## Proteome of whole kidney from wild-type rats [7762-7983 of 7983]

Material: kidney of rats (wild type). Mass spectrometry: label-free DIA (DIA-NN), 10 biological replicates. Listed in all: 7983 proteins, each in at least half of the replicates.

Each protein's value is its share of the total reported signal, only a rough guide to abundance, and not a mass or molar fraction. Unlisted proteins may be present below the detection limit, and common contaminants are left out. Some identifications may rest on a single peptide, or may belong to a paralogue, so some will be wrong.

Pik3ip1 [Q56A20]: 0.88 ppm; Polr1g [D4ADE7]: 0.87 ppm; Jag1 [Q63722]: 0.87 ppm, detected in 9 of 10; Higd1a [Q8VH49]: 0.87 ppm; Dxo [Q6MG77]: 0.87 ppm, detected in 7 of 10; Amer2 [A0A0G2JWK6]: 0.87 ppm, detected in 8 of 10; Med4 [Q561Q8]: 0.87 ppm, detected in 9 of 10; Zdhhc6 [A0A0G2K7F3]: 0.87 ppm, detected in 5 of 10; Brd8 [A0A0G2JWN9]: 0.87 ppm; Casz1 [F1M0M0]: 0.86 ppm, detected in 8 of 10; Lcn2 [P30152]: 0.86 ppm, detected in 7 of 10; Dipk1a [F1LML6]: 0.86 ppm, detected in 8 of 10; Gtf2h4 [Q6MG20]: 0.86 ppm; Cep250 [F1M7J7]: 0.86 ppm; Gpsm1 [Q9R080]: 0.86 ppm.
Fbxl8 [D3ZYT9]: 0.85 ppm; Xpo6 [G3V858]: 0.85 ppm; Helz [D4ADZ6]: 0.85 ppm; Tpbg [Q5PQV5]: 0.85 ppm, detected in 9 of 10; Irf5 [D3ZPU1]: 0.85 ppm, detected in 8 of 10; Mknk1 [Q4G050]: 0.84 ppm; Tmem67 [P0C152]: 0.84 ppm, detected in 8 of 10; Lpar3 [Q8K5E0]: 0.84 ppm, detected in 9 of 10; Tmem94 [F1LUG5]: 0.84 ppm, detected in 9 of 10; Mppe1 [B1WC86]: 0.84 ppm, detected in 9 of 10; Srebf2 [Q3T1I5]: 0.84 ppm, detected in 5 of 10; Acap3 [A0A0G2K5N8]: 0.84 ppm; Tut4 [A0A0G2JZ04]: 0.84 ppm, detected in 9 of 10; Retreg1 [Q5FVM3]: 0.83 ppm; Poll [Q5RKI3]: 0.83 ppm, detected in 7 of 10.
Ccdc15 [D3ZRD2]: 0.83 ppm, detected in 6 of 10; Trappc14 [A0A0G2KAX2]: 0.83 ppm, detected in 5 of 10; Tmed3 [Q6AY25]: 0.83 ppm, detected in 9 of 10; Arhgap23 [F1M2D4]: 0.83 ppm, detected in 5 of 10; Ttc17 [B5DEL3]: 0.82 ppm; Tceal5 [M0RDJ7]: 0.82 ppm; Plekhh2 [D3ZNS6]: 0.82 ppm, detected in 8 of 10; Lamc2 [F1LRH4]: 0.81 ppm, detected in 7 of 10; Slc16a9 [M0RCI4]: 0.81 ppm; Satb1 [A0A0G2JYZ8]: 0.81 ppm, detected in 5 of 10; Rybp [F1M771]: 0.81 ppm; Zbp1 [Q8VDA5]: 0.81 ppm, detected in 9 of 10; Nabp2 [Q3SWT1]: 0.81 ppm, detected in 7 of 10; Ctu1 [B1WBV0]: 0.81 ppm, detected in 9 of 10; Krcc1 [Q5PPL1]: 0.81 ppm.
Rbmx2 [B0BN49]: 0.8 ppm; Porcn [D3ZVQ3]: 0.8 ppm, detected in 9 of 10; Esrp1 [B2RYD2]: 0.8 ppm, detected in 9 of 10; Zdhhc21 [Q2TGI9]: 0.8 ppm, detected in 9 of 10; C1qtnf3 [B1WC91]: 0.8 ppm; Timp2 [P30121]: 0.8 ppm, detected in 6 of 10; Psmg4 [B2RZB8]: 0.8 ppm; Gmcl1 [Q5I287]: 0.79 ppm; Cdc42ep2 [Q5PQP4]: 0.79 ppm, detected in 6 of 10; Hat1 [Q5M939]: 0.79 ppm; Tfpi [Q02445]: 0.78 ppm, detected in 8 of 10; Ell [D4A753]: 0.78 ppm; Zfp949 [D3ZNQ5]: 0.78 ppm, detected in 7 of 10; Jmjd1c [F1LMK8]: 0.77 ppm, detected in 9 of 10; Med29 [D4A108]: 0.77 ppm, detected in 6 of 10.
Pde7a [O08593]: 0.77 ppm, detected in 8 of 10; Ttc9 [B2RYJ6]: 0.77 ppm, detected in 8 of 10; Fam25a [A0A0G2K0T8]: 0.76 ppm; Zfp280c [D3ZZ25]: 0.76 ppm; Kmt2a [F1M0L3]: 0.76 ppm; Piezo1 [Q0KL00]: 0.76 ppm; Lipc [P07867]: 0.74 ppm, detected in 9 of 10; Plaur [P49616]: 0.74 ppm, detected in 7 of 10; Angptl8 [D3ZMI0]: 0.74 ppm, detected in 5 of 10; Cmklr1 [O35786]: 0.74 ppm, detected in 8 of 10; Eaf1 [D4A2G7]: 0.73 ppm, detected in 5 of 10; Fmn1 [D3ZBI5]: 0.73 ppm; Usp20 [D3ZLQ8]: 0.73 ppm, detected in 6 of 10; Epb41l4b [B2RYE5]: 0.72 ppm; Rhoj [Q5RJS2]: 0.71 ppm, detected in 9 of 10.
Brf1 [D4A8W8]: 0.71 ppm, detected in 6 of 10; Arl14ep [Q5FVK8]: 0.71 ppm, detected in 9 of 10; Ndst2 [D3ZD62]: 0.7 ppm, detected in 9 of 10; Abhd18 [Q4V7A8]: 0.7 ppm, detected in 6 of 10; Obsl1 [D3ZZ80]: 0.7 ppm; Mlh1 [P97679]: 0.7 ppm, detected in 8 of 10; Ripk2 [G3V783]: 0.7 ppm, detected in 9 of 10; Odf2 [Q6AYX5]: 0.69 ppm, detected in 6 of 10; Tmem147 [Q2TA63]: 0.69 ppm, detected in 7 of 10; Sgcb [A0A0G2K1V7]: 0.68 ppm, detected in 5 of 10; Slc49a3 [D3ZU10]: 0.68 ppm, detected in 5 of 10; Pdk4 [G3V778]: 0.67 ppm, detected in 6 of 10; Peg3 [D4AB33]: 0.67 ppm; Tmem117 [F1LWX9]: 0.67 ppm; Lep [P50596]: 0.67 ppm, detected in 6 of 10.
Shkbp1 [P0C5J9]: 0.67 ppm, detected in 6 of 10; Dnmt3a [Q1LZ53]: 0.67 ppm; Zbtb1 [A0A0G2K3D7]: 0.66 ppm; Trarg1 [Q2MHH0]: 0.66 ppm, detected in 6 of 10; Dpp6 [P46101]: 0.66 ppm, detected in 5 of 10; Rere [Q62901]: 0.65 ppm; Hps3 [D3ZGG8]: 0.65 ppm; Kdelr2 [Q5U305]: 0.65 ppm, detected in 8 of 10; Ankrd11 [D3ZSU6]: 0.65 ppm, detected in 9 of 10; Zfp446 [D4A2E8]: 0.65 ppm, detected in 6 of 10; Agtpbp1 [A0A0G2JZV3]: 0.65 ppm, detected in 9 of 10; Mocos [A0A1W2Q693]: 0.64 ppm; Slc39a13 [Q2M1K6]: 0.64 ppm; Arhgap9 [F7FH17]: 0.64 ppm, detected in 9 of 10; Dnttip1 [A0A0G2JVL2]: 0.64 ppm, detected in 7 of 10.
Foxi1 [D4A7G2]: 0.64 ppm; Zfp644 [D4A778]: 0.64 ppm, detected in 9 of 10; Senp2 [Q9EQE1]: 0.64 ppm; Nrde2 [D3ZDR9]: 0.63 ppm, detected in 9 of 10; Ckmt2 [A0A0G2JVQ1]: 0.63 ppm, detected in 9 of 10; Smim1 [F1M654]: 0.63 ppm, detected in 9 of 10; Bud13 [Q4QQU1]: 0.63 ppm, detected in 9 of 10; Leprot [Q9JLS8]: 0.63 ppm; Mcrs1 [G3V9E0]: 0.62 ppm, detected in 9 of 10; Dusp19 [D4A8F3]: 0.62 ppm, detected in 6 of 10; Ddx59 [Q66HG7]: 0.62 ppm; Dgcr6 [B0BNH6]: 0.62 ppm, detected in 7 of 10; Pcnx3 [D3ZSQ1]: 0.62 ppm; RT1-Aw2 [P15978]: 0.62 ppm, detected in 5 of 10; Cers5 [B2RYI9]: 0.61 ppm, detected in 9 of 10.
Tirap [D3ZXA5]: 0.6 ppm; Traf3ip1 [Q5XIN3]: 0.6 ppm, detected in 8 of 10; Fas [Q63199]: 0.6 ppm, detected in 6 of 10; Ccpg1 [A0A0G2K4M3]: 0.59 ppm, detected in 8 of 10; Trex1 [Q5BK16]: 0.59 ppm, detected in 5 of 10; Slc19a2 [A0A096MJE7]: 0.59 ppm, detected in 6 of 10; Rfc1 [D3ZFT1]: 0.58 ppm; Tada2b [B5DFL8]: 0.58 ppm, detected in 6 of 10; Pear1 [E9PTZ1]: 0.58 ppm, detected in 7 of 10; Kxd1 [Q5M853]: 0.57 ppm, detected in 8 of 10; Yae1 [D4AEK7]: 0.57 ppm, detected in 7 of 10; Pipox [Q5I0K1]: 0.57 ppm, detected in 8 of 10; Il10rb [D3ZM36]: 0.56 ppm, detected in 5 of 10; Tomm7 [D3ZMR1]: 0.55 ppm, detected in 7 of 10; Arid4b [Q9JKB5]: 0.55 ppm, detected in 6 of 10.
Mideas [D4ACA6]: 0.54 ppm, detected in 6 of 10; Orc4 [Q6P9Z8]: 0.54 ppm, detected in 6 of 10; Fbln2 [G3V6X1]: 0.54 ppm; Sypl2 [D4A6M0]: 0.54 ppm; Pinlyp [D4A499]: 0.53 ppm, detected in 8 of 10; Mid2 [A0A0G2JWJ3]: 0.53 ppm, detected in 8 of 10; Iftap [F1LQ29]: 0.52 ppm, detected in 5 of 10; Dop1b [A0A0G2JXD9]: 0.52 ppm; Cdkl1 [Q66HE7]: 0.52 ppm, detected in 9 of 10; Rest [O54963]: 0.51 ppm, detected in 9 of 10; Rnf130 [Q6Y290]: 0.5 ppm, detected in 5 of 10; Fstl1 [Q62632]: 0.49 ppm, detected in 7 of 10; Ubxn2a [D3ZID8]: 0.48 ppm; Hps6 [Q7M733]: 0.48 ppm, detected in 9 of 10; Bmp7 [G3V6W8]: 0.48 ppm, detected in 9 of 10.
Pole4 [D3Z9P5]: 0.47 ppm, detected in 7 of 10; Gramd2b [Q5FVG8]: 0.47 ppm, detected in 8 of 10; Inpp5e [Q9WVR1]: 0.46 ppm, detected in 5 of 10; Usp33 [F1LPJ7]: 0.46 ppm, detected in 6 of 10; Znf740 [D4A538]: 0.46 ppm; Lrrc75a [F1LUK1]: 0.46 ppm, detected in 8 of 10; Slc36a4 [D3ZMH7]: 0.46 ppm; Phlpp1 [Q9WTR8]: 0.45 ppm, detected in 7 of 10; Rapgef4 [Q9Z1C7]: 0.45 ppm; Rnf146 [Q5XIK5]: 0.45 ppm, detected in 6 of 10; Unc13b [Q62769]: 0.44 ppm, detected in 8 of 10; Foxp4 [A0A0G2JXI7]: 0.44 ppm, detected in 9 of 10; Trim44 [Q6QA27]: 0.44 ppm, detected in 6 of 10; Gtpbp10 [D4A3U1]: 0.43 ppm, detected in 7 of 10; Nfatc3 [A0A0G2JTY4]: 0.43 ppm, detected in 5 of 10.
Phlda1 [Q9QZA1]: 0.42 ppm, detected in 6 of 10; Narf [Q2YDU6]: 0.41 ppm; Cadm4 [Q1WIM1]: 0.41 ppm, detected in 5 of 10; Rhobtb1 [A0A0G2JWZ1]: 0.41 ppm, detected in 8 of 10; Dmkn [A0A0G2K3X0]: 0.41 ppm, detected in 7 of 10; Mcm3 [D3ZFP4]: 0.4 ppm, detected in 7 of 10; LOC108348044 [G3V8P7]: 0.4 ppm, detected in 8 of 10; Usp45 [A0A0G2K4S7]: 0.39 ppm, detected in 8 of 10; Zfand5 [B5DF11]: 0.39 ppm, detected in 9 of 10; Tango6 [D4AAU1]: 0.39 ppm, detected in 6 of 10; Ppan [Q5FVQ2]: 0.39 ppm, detected in 9 of 10; Abi3bp [F1M0R2]: 0.38 ppm, detected in 6 of 10; Lama3 [A0A1B0GWM3]: 0.37 ppm, detected in 7 of 10; Prex1 [D3ZS72]: 0.36 ppm, detected in 9 of 10; Tbc1d24 [A0A0G2K5B0]: 0.36 ppm, detected in 5 of 10.
Myzap [Q5EB94]: 0.36 ppm; Bhlhe40 [O35780]: 0.35 ppm, detected in 9 of 10; LOC100912537 [M0RB68]: 0.34 ppm, detected in 9 of 10; Smtnl2 [D3ZUC1]: 0.34 ppm, detected in 5 of 10; Nrip1 [G3V672]: 0.34 ppm, detected in 7 of 10; Kcnb1 [P15387]: 0.34 ppm, detected in 8 of 10; Malsu1 [D3ZZ37]: 0.33 ppm, detected in 8 of 10; Dlc1 [Q63744]: 0.33 ppm, detected in 6 of 10; Hus1 [D3ZNA8]: 0.33 ppm, detected in 5 of 10; Tmco3 [D4A9M9]: 0.33 ppm, detected in 5 of 10; Cadm3 [Q1WIM3]: 0.33 ppm, detected in 7 of 10; Mageb10 [A0A0G2K397]: 0.32 ppm, detected in 8 of 10; Pdcd7 [D4ACM6]: 0.32 ppm, detected in 9 of 10; Polr3e [D3ZP45]: 0.32 ppm, detected in 6 of 10; Prkab2 [Q9QZH4]: 0.32 ppm, detected in 8 of 10.
Isg20l2 [Q6AXU3]: 0.31 ppm; Nrbp2 [A0A0G2JT23]: 0.31 ppm, detected in 7 of 10; B4galt6 [O88419]: 0.31 ppm, detected in 5 of 10; Ica1 [Q63054]: 0.28 ppm, detected in 5 of 10; Pigu [Q8CHJ1]: 0.28 ppm, detected in 6 of 10; Trabd2b [D3ZHN3]: 0.28 ppm, detected in 7 of 10; Rps4x-ps13 [D3ZX01]: 0.27 ppm, detected in 5 of 10; Leprotl1 [Q6PDU4]: 0.26 ppm, detected in 6 of 10; Smpd3 [O35049]: 0.26 ppm, detected in 6 of 10; Sgk1 [Q06226]: 0.26 ppm, detected in 5 of 10; Crmp1 [Q62950]: 0.25 ppm, detected in 5 of 10; Cabin1 [O88480]: 0.25 ppm, detected in 6 of 10; Tmem234 [M0R8F2]: 0.24 ppm, detected in 5 of 10; Asxl2 [D3Z8N9]: 0.23 ppm, detected in 6 of 10; Mgat4b [B2GV39]: 0.21 ppm, detected in 5 of 10.
Fbxo44 [D4A6R1]: 0.2 ppm, detected in 6 of 10; Btbd6 [F1M7U0]: 0.17 ppm, detected in 6 of 10; A0A0G2JXB7: 0.17 ppm, detected in 5 of 10; Hmcn1 [F1M4Q3]: 0.17 ppm, detected in 5 of 10; Gon4l [Q535K8]: 0.16 ppm, detected in 6 of 10; Fam241a [D4A9Y2]: 0.16 ppm, detected in 6 of 10; Edrf1 [A0A0G2K4K6]: 0.14 ppm, detected in 7 of 10; Slc45a4 [D4ADC6]: 0.13 ppm, detected in 5 of 10; Adamts2 [D3ZTE7]: 0.13 ppm, detected in 6 of 10; Tnrc6a [A0A0G2JZJ3]: 0.13 ppm, detected in 5 of 10; Card10 [D4A425]: 0.07 ppm, detected in 5 of 10; Tut1 [Q3MHT4]: 0.069 ppm, detected in 6 of 10.